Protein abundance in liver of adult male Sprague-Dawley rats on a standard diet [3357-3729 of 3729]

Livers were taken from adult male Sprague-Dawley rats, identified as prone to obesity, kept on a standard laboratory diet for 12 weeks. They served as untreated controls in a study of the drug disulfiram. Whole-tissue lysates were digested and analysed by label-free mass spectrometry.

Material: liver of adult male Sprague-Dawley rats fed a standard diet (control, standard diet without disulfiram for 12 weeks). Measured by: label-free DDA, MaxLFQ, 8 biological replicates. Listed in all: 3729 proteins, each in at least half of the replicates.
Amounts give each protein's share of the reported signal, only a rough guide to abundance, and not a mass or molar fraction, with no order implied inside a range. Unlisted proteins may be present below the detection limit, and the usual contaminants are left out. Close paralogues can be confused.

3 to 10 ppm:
- Acot8 (Acyl-coenzyme A thioesterase 8)
- C2cd2l (C2CD2-like)
- Casp8 (Caspase-8)
- Cfp
- Chmp5 (Charged multivesicular body protein 5)
- Cpne1 (Copine-1)
- Ctdsp1 (protein-serine/threonine phosphatase)
- Ctnnbl1 (Beta-catenin-like protein 1)
- Degs1 (Sphingolipid delta(4)-desaturase DES1)
- Dnajc2 (DnaJ homolog subfamily C member 2)
- Drg2 (Developmentally regulated GTP binding protein 2)
- Exoc8 (Exocyst complex component 8)
- Fads6 (Fatty acid desaturase 6)
- Fhl1 (Four and a half LIM domains protein 1)
- Ggt5 (Glutathione hydrolase 5 proenzyme)
- Glmp (Glycosylated lysosomal membrane protein)
- Htatip2 (Protein HTATIP2)
- Inf2 (Inverted formin-2)
- Lgals8 (Galectin-8)
- LOC100912012
- Mboat7 (Leukocyte receptor cluster member 4)
- Micu2 (Calcium uptake protein 2, mitochondrial)
- Mif4gd (MIF4G domain-containing protein)
- Mios (Meiosis regulator for oocyte development)
- Mlx (Max-like protein X)
- Mocos (Molybdenum cofactor sulfurase)
- Mrpl2 (Large ribosomal subunit protein uL2m)
- Myadm (Myeloid-associated differentiation marker)
- Ndufaf7 (Protein arginine methyltransferase NDUFAF7, mitochondrial)
- Nup214 (Nucleoporin 214)
- Ocln (Occludin)
- Pex11a (Peroxisomal membrane protein 11A)
- Plekhf2 (Pleckstrin homology domain-containing family F member 2)
- Poglut1 (Protein O-glucosyltransferase 1)
- Poglut3 (Protein O-glucosyltransferase 3)
- Prkca (Protein kinase C alpha type)
- Prkci (Protein kinase C iota type)
- Prps2 (Ribose-phosphate pyrophosphokinase 2)
- Ptdss1 (Phosphatidylserine synthase)
- Rab3gap1 (Rab3 GTPase-activating protein catalytic subunit)
- Rbm4b (RNA-binding protein 4B)
- Rock2 (Rho-associated protein kinase 2)
- Sdc4 (Syndecan-4)
- Sfr1 (Swi5-dependent recombination DNA repair protein 1 homolog)
- Slc3a2 (Amino acid transporter heavy chain SLC3A2)
- Stk38 (non-specific serine/threonine protein kinase)
- Stxbp2 (Syntaxin-binding protein 2)
- Synm (Synemin)
- Tns2 (Tensin 2)
- Ttc39c (Tetratricopeptide repeat protein 39C)
- Ubap2 (Ubiquitin-associated protein 2)
- Vamp7 (Vesicle-associated membrane protein 7)
- Vbp1
- Zfand1 (AN1-type zinc finger protein 1)

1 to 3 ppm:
- A0A0G2JXG5
- A0A0G2K7N7
- A0A0G2K8L9
- Abcb1 (ATP-dependent translocase ABCB1)
- Abcb6 (ATP-binding cassette sub-family B member 6)
- Abcb8 (Mitochondrial potassium channel ATP-binding subunit)
- Abhd2 (Monoacylglycerol lipase ABHD2)
- Abhd4 ((Lyso)-N-acylphosphatidylethanolamine lipase)
- Acsl6 (Long-chain-fatty-acid--CoA ligase 6)
- Acyp1 (Acylphosphatase)
- Adam10 (Disintegrin and metalloproteinase domain-containing protein 10)
- Adap2 (Arf-GAP with dual PH domain-containing protein 2)
- Adnp (Activity-dependent neuroprotector homeobox protein)
- Agpat3 (1-acylglycerol-3-phosphate O-acyltransferase 3)
- Ahctf1 (AT hook containing transcription factor 1)
- Akap8 (A-kinase anchor protein 8)
- Akt2 (RAC-beta serine/threonine-protein kinase)
- Alg3 (Dol-P-Man:Man(5)GlcNAc(2)-PP-Dol alpha-1,3-mannosyltransferase)
- Ankle2 (Ankyrin repeat and LEM domain-containing protein 2)
- Ap1g2 (Junctophilin)
- Appl1 (Adaptor protein, phosphotyrosine interacting with PH domain and leucine zipper 1)
- Arhgef26 (Rho guanine nucleotide exchange factor 26)
- Arhgef7 (Rho guanine nucleotide exchange factor 7)
- Arrb1 (Beta-arrestin-1)
- Ascc3 (Activating signal cointegrator 1 complex subunit 3)
- Ate1 (Arginyl-tRNA--protein transferase 1)
- Atg7 (Ubiquitin-like modifier-activating enzyme ATG7)
- Atp6v1f (V-type proton ATPase subunit F)
- Atp7b (Copper-transporting ATPase 2)
- Atpaf1 (ATP synthase mitochondrial F1 complex assembly factor 1)
- Atrn (Attractin)
- Aven
- Babam2 (BRISC and BRCA1-A complex member 2)
- Basp1 (Brain acid soluble protein 1)
- Bccip (BRCA2 and CDKN1A-interacting protein)
- Bin2 (Bridging integrator 2)
- Birc6 (Baculoviral IAP repeat-containing 6)
- Bpnt2 (Golgi-resident adenosine 3',5'-bisphosphate 3'-phosphatase)
- Brox (BRO1 domain-containing protein BROX)
- C1galt1 (Glycoprotein-N-acetylgalactosamine 3-beta-galactosyltransferase 1)
- C1qc (Complement C1q subcomponent subunit C)
- C2cd2 (C2 calcium-dependent domain containing 2)
- C4a
- Cab39l (Calcium binding protein 39-like)
- Calcrl (Calcitonin gene-related peptide type 1 receptor)
- Camlg (Guided entry of tail-anchored proteins factor CAMLG)
- Cant1 (Soluble calcium-activated nucleotidase 1)
- Cbfb (Core-binding factor subunit beta)
- Cbx5 (Cbx5 protein)
- Cc2d1b (Coiled-coil and C2 domain-containing protein 1B)
- Ccdc50 (Coiled-coil domain-containing protein 50)
- Cd2bp2 (CD2 antigen cytoplasmic tail-binding protein 2)
- Cd38 (ADP-ribosyl cyclase/cyclic ADP-ribose hydrolase 1)
- Cdh5 (Cadherin-5)
- Cdk11b (Cyclin-dependent kinase 11B)
- Cemip2 (hyaluronoglucosaminidase)
- Chtop (Chromatin target of PRMT1 protein)
- Clic2 (Chloride intracellular channel protein 2)
- Cnot9 (CCR4-NOT transcription complex subunit 9)
- Cnpy4 (Canopy 4 homolog (Zebrafish))
- Coa5
- Coa7 (Cytochrome c oxidase assembly factor 7)
- Cog3 (Conserved oligomeric Golgi complex subunit 3)
- Commd1 (COMM domain-containing protein 1)
- Coq4 (Ubiquinone biosynthesis protein COQ4 homolog, mitochondrial)
- Coq8b (Atypical kinase COQ8B, mitochondrial)
- Cpa3 (Mast cell carboxypeptidase A)
- Cpsf3 (Cleavage and polyadenylation specific factor 3)
- Crnkl1 (Crooked neck-like protein 1)
- Crybg1 (Crystallin beta-gamma domain containing 1)
- Csrp2 (Cysteine and glycine-rich protein 2)
- Cstf2 (Cleavage stimulation factor subunit 2)
- Cul5 (Cullin-5)
- Cwc22 (Pre-mRNA-splicing factor CWC22 homolog)
- Cxcl12 (Stromal cell-derived factor 1)
- Cyp17a1 (Steroid 17-alpha-hydroxylase/17,20 lyase)
- Cyp2j4
- Cyp4b1 (Cytochrome P450 4B1)
- Cyp7a1 (Cytochrome P450 7A1)
- Cyp7b1 (25/26-hydroxycholesterol 7alpha-hydroxylase)
- Cyrib (Fam49b protein)
- Dcakd (Dephospho-CoA kinase domain-containing protein)
- Dctn6
- Dennd4c (DENN domain containing 4C)
- Dhrs7b (Dehydrogenase/reductase SDR family member 7B)
- Dhx29 (ATP-dependent RNA helicase DHX29)
- Dnajc7 (DnaJ homolog subfamily C member 7)
- Dtd2
- Dync1li2 (Cytoplasmic dynein 1 light intermediate chain 2)
- Dynlt3 (Dynein light chain Tctex-type 3)
- Dysf (Dysferlin)
- Edem3 (alpha-1,2-Mannosidase)
- Eif2b1 (Translation initiation factor eIF2B subunit alpha)
- Elp2 (Elongator complex protein 2)
- Entpd8 (Ectonucleoside triphosphate diphosphohydrolase 8)
- Errfi1 (ERBB receptor feedback inhibitor 1)
- Exoc5 (Exocyst complex component 5)
- Exoc7 (Exocyst complex component 7)
- Exosc8 (Exosome complex component RRP43)
- F13b (Coagulation factor XIII B chain)
- F7F163
- F8a1 (40-kDa huntingtin-associated protein)
- Fabp2 (Fatty acid-binding protein, intestinal)
- Fabp4 (Fatty acid-binding protein, adipocyte)
- Fam20b (FAM20B, glycosaminoglycan xylosylkinase)
- Fam91a1 (Fam91a1 protein)
- Fam96a
- Fars2 (Phenylalanine--tRNA ligase, mitochondrial)
- Fas (Tumor necrosis factor receptor superfamily member 6)
- Fcn1 (Ficolin-1)
- Fhip2a (FHF complex subunit HOOK interacting protein 2A)
- Fmo4 (Dimethylaniline monooxygenase [N-oxide-forming] 4)
- Fnta (Protein farnesyltransferase/geranylgeranyltransferase type-1 subunit alpha)
- Fscn1 (Fascin)
- Fxr2 (Fxr2 protein)
- Gabpa (GA binding protein transcription factor subunit alpha)
- Galnt2 (Polypeptide N-acetylgalactosaminyltransferase)
- Gatad2a (GATA zinc finger domain containing 2A)
- Gmfg (Glia maturation factor gamma)
- Gtf2b (Transcription initiation factor IIB)
- Gtpbp3 (5-taurinomethyluridine-[tRNA] synthase subunit GTPB3, mitochondrial)
- Gucy1a1 (Guanylate cyclase soluble subunit alpha-1)
- Gzma (Granzyme A)
- Hbs1l (HBS1-like protein)
- Hikeshi (Protein Hikeshi)
- Hk3 (Hexokinase-3)
- Hnf1a (Hepatocyte nuclear factor 1-alpha)
- Hsd3b7 (3 beta-hydroxysteroid dehydrogenase type 7)
- Htt (Huntingtin)
- Ilkap (Integrin-linked kinase-associated serine/threonine phosphatase 2C)
- Inpp5k (Inositol polyphosphate-5-phosphatase K)
- Ipo9 (Importin 9)
- Iqsec1 (IQ motif and SEC7 domain-containing protein 1)
- Irs1 (Insulin receptor substrate 1)
- Itprid2 (ITPR interacting domain containing 2)
- Ivns1abp (Influenza virus NS1A binding protein)
- Kalrn (Kalirin)
- Kdelr2 (ER lumen protein-retaining receptor 2)
- Khnyn (KH and NYN domain containing)
- Kpna2 (Importin subunit alpha)
- Lamtor2 (Late endosomal/lysosomal adaptor, MAPK and MTOR activator 2)
- Ldlrap1 (Low density lipoprotein receptor adapter protein 1)
- Lsm4
- Lsp1 (Lymphocyte specific 1, isoform CRA_a)
- Luc7l
- M0R6W5
- M0RBK4
- Mapkapk2
- Marcksl1 (MARCKS-related protein)
- Me2 (Malic enzyme)
- Metap1d (Methionine aminopeptidase 1)
- Mlkl (Mixed lineage kinase domain-like protein)
- Mlxipl (Carbohydrate-responsive element-binding protein)
- Mms19 (MMS19 nucleotide excision repair protein)
- Mnda (Interferon activated gene 204)
- Mocs3 (Adenylyltransferase and sulfurtransferase MOCS3)
- Mrfap1
- Mrpl14 (Large ribosomal subunit protein uL14m)
- Mrpl17 (Large ribosomal subunit protein bL17m)
- Mrpl19 (Large ribosomal subunit protein bL19m)
- Mrpl21 (Large ribosomal subunit protein bL21m)
- Mrpl23 (Large ribosomal subunit protein uL23m)
- Mrpl32 (Large ribosomal subunit protein bL32m)
- Mrpl38 (Large ribosomal subunit protein mL38)
- Mrps12 (Small ribosomal subunit protein uS12m)
- Mrps21 (Mitochondrial ribosomal protein S21)
- Mrps30 (Mitochondrial ribosomal protein S30)
- Mrps33 (Small ribosomal subunit protein mS33)
- Mst1 (Hepatocyte growth factor-like protein)
- Mtch1 (Mitochondrial carrier homolog 1)
- Mtif2
- Naglu (Alpha-N-acetylglucosaminidase)
- Ncald (Neurocalcin-delta)
- Nck1 (NCK adaptor protein 1)
- Nek9 (non-specific serine/threonine protein kinase)
- Nelfa (Wolf-Hirschhorn syndrome candidate 2 (Human))
- Nemf (Ribosome quality control complex subunit NEMF)
- Niban2 (Protein Niban 2)
- Nup160 (Nucleoporin 160)
- Nup88 (Nuclear pore complex protein Nup88)
- Ogfod3 (2-oxoglutarate and iron-dependent oxygenase domain-containing protein 3)
- Osbpl9 (Oxysterol-binding protein)
- P20762 (Ig gamma-2C chain C region)
- Pank4 (4'-phosphopantetheine phosphatase)
- Paqr9
- Pard3b (Par-3 family cell polarity regulator beta)
- Pdf (Peptide deformylase)
- Pecam1 (Platelet endothelial cell adhesion molecule)
- Pex13 (Peroxisomal membrane protein PEX13)
- Pex3 (Peroxisomal biogenesis factor 3)
- Phgdh (D-3-phosphoglycerate dehydrogenase)
- Pigs (GPI-anchor transamidase component PIGS)
- Pik3c3 (Phosphatidylinositol 3-kinase catalytic subunit type 3)
- Pithd1
- Pla2g15 (Lysosomal phospholipase A and acyltransferase)
- Plcg1 (Phosphoinositide phospholipase C)
- Pofut1 (GDP-fucose protein O-fucosyltransferase 1)
- Polr2e (DNA-directed RNA polymerases I, II, and III subunit RPABC1)
- Polr2i (DNA-directed RNA polymerase subunit)
- Ppcdc (Phosphopantothenoylcysteine decarboxylase)
- Ppip5k2 (Inositol hexakisphosphate and diphosphoinositol-pentakisphosphate kinase)
- Ppm1k (Protein phosphatase Mn(2+)-dependent 1K)
- Ppp1r14a (Protein phosphatase 1 regulatory subunit 14A)
- Ppp1r2 (Protein phosphatase inhibitor 2)
- Ppp1r21 (Protein phosphatase 1 regulatory subunit 21)
- Ppp2r2d (Serine/threonine-protein phosphatase 2A 55 kDa regulatory subunit B delta isoform)
- Ppp3r1 (Calcineurin subunit B type 1)
- Ppp4r3a (Protein phosphatase 4, regulatory subunit 3A)
- Prmt1 (Protein arginine N-methyltransferase 1)
- Prmt5 (Protein arginine N-methyltransferase 5)
- Prorsd1
- Proz (Vitamin K-dependent protein Z)
- Prpf3 (U4/U6 small nuclear ribonucleoprotein Prp3)
- Prpf38a (Pre-mRNA-splicing factor 38B)
- Prph (Peripherin)
- Psen2/Psen1 (Presenilin-2)
- Psmd10 (Proteasome 26S subunit, non-ATPase 10)
- Ptp4a1/Ptp4a2 (Protein tyrosine phosphatase type IVA 1)
- Pus7 (Pseudouridylate synthase 7 homolog)
- Pxmp4 (Peroxisomal membrane protein 4)
- Pycard (PYD and CARD domain containing)
- Rab29 (Ras-related protein Rab-7L1)
- Rabl6 (RAB, member RAS oncogene family-like 6)
- Ranbp10 (RAN binding protein 10)
- Rbm12 (RNA-binding protein 12)
- Rbm3 (RNA-binding protein 3)
- Rnf170
- Rpa1 (Replication protein A subunit)
- Rptor (Regulatory associated protein of MTOR, complex 1)
- Rsl1d1 (Ribosomal L1 domain-containing protein 1)
- Rufy1 (RUN and FYVE domain-containing protein 1)
- Rwdd1 (RWD domain-containing protein 1)
- Saraf (Store-operated calcium entry-associated regulatory factor)
- Sh3gl1 (Endophilin-A2)
- Sik3 (Serine/threonine-protein kinase SIK3)
- Sin3a (Paired amphipathic helix protein Sin3a)
- Slc16a4 (Monocarboxylate transporter 5)
- Slc25a16
- Slc30a10 (Solute carrier family 30, member 10)
- Slc4a1ap (Solute carrier family 4 member 1 adaptor protein)
- Slc6a12 (Sodium- and chloride-dependent betaine transporter)
- Slmap (Sarcolemmal membrane-associated protein)
- Smad9/Smad3/Smad2 (Mothers against decapentaplegic homolog 9)
- Smarca5
- Smyd5 (Protein-lysine N-trimethyltransferase SMYD5)
- Snapin (SNARE-associated protein Snapin)
- Sntb2 (Beta-2-syntrophin)
- Snx4 (Sorting nexin 4)
- Spink1l (Serine protease inhibitor Kazal-type 1-like)
- Sqstm1 (Sequestosome-1)
- Stam2 (Signal transducing adapter molecule 2)
- Stub1 (E3 ubiquitin-protein ligase CHIP)
- Susd2 (Sushi domain containing 2)
- Sympk (Symplekin scaffold protein)
- Taf10
- Tap2 (Antigen peptide transporter 2)
- Tapt1
- Tbc1d5 (TBC1 domain family member 5)
- Tcaf2c (TRPM8 channel associated factor 2C)
- Tcf25 (Transcription factor 25)
- Thnsl1 (Threonine synthase-like 1)
- Thoc3
- Thoc6 (THO complex subunit 6 homolog)
- Tmed1 (Transmembrane emp24 domain-containing protein 1)
- Tmem106b (Transmembrane protein 106B)
- Tmem254 (Transmembrane protein 254)
- Tmx3 (Protein disulfide-isomerase TMX3)
- Tnpo2 (Transportin 2)
- Tom1l2 (Target of myb1 like 2 membrane trafficking protein)
- Tradd (Tumor necrosis factor receptor type 1-associated DEATH domain protein)
- Trappc12 (Trafficking protein particle complex subunit 12)
- Trappc5 (Trafficking protein particle complex subunit 5)
- Trappc8 (Trafficking protein particle complex subunit 8)
- Trmu (Mitochondrial tRNA-specific 2-thiouridylase 1)
- Tsen34 (tRNA-splicing endonuclease subunit Sen34)
- Ttc1 (Tetratricopeptide repeat protein 1)
- Ttyh2 (Protein tweety homolog)
- Twf2 (Twinfilin actin-binding protein 2)
- Txlng (Taxilin gamma)
- Uap1 (UDP-N-acetylglucosamine pyrophosphorylase 1)
- Ube2j1 (Ubiquitin-conjugating enzyme E2, J1)
- Ubr2 (E3 ubiquitin-protein ligase)
- Uros (Uroporphyrinogen III synthase)
- Vars2 (Valine--tRNA ligase, mitochondrial)
- Vipr1 (Vasoactive intestinal polypeptide receptor 1)
- Vps16
- Vps33a (Vacuolar protein sorting-associated protein 33A)
- Vps45 (Vacuolar protein sorting-associated protein 45)
- Vsig4 (V-set and immunoglobulin domain containing 4)
- Wapl (Wings apart-like protein homolog)
- Wars2 (tryptophan--tRNA ligase)
- Wbp11 (WW domain-binding protein 11)
- Wdr18 (WD repeat-containing protein 18)
- Wdr82 (WD repeat-containing protein 82)
- Yap1 (Transcriptional coactivator YAP1)
- Yif1b (Protein YIF1B)
- Yipf3 (Protein YIPF3)
- Yipf4 (Protein YIPF4)
- Yod1 (Ubiquitin thioesterase OTU1)
- Zc3h11a (Uncharacterized protein)
- Zfp598 (RING-type E3 ubiquitin transferase)
- Zfp638 (Zinc finger protein 638)

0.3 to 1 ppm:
- Armt1 (Damage-control phosphatase ARMT1)
- Bloc1s4 (Biogenesis of lysosomal organelles complex 1 subunit 4)
- C2 (Complement C2)
- Cmpk2 (UMP-CMP kinase 2, mitochondrial)
- Ctif (Cap binding complex dependent translation initiation factor)
- Fbln1 (Fibulin-1)
- Golt1a (Golgi transport 1A)
- Ipo8 (Importin 8)
- Mt1 (Metallothionein-1)
- Myh4 (Myosin-4)
- Ndufaf6 (NADH dehydrogenase (ubiquinone) complex I, assembly factor 6)
- Nob1 (RNA-binding protein NOB1)
- Plekho2 (Pleckstrin homology domain containing O2)
- Ppp4r1 (Serine/threonine-protein phosphatase 4 regulatory subunit 1)
- Relch (RAB11-binding protein RELCH)
- Sqle (Squalene monooxygenase)
- Srek1 (Splicing regulatory glutamine/lysine-rich protein 1)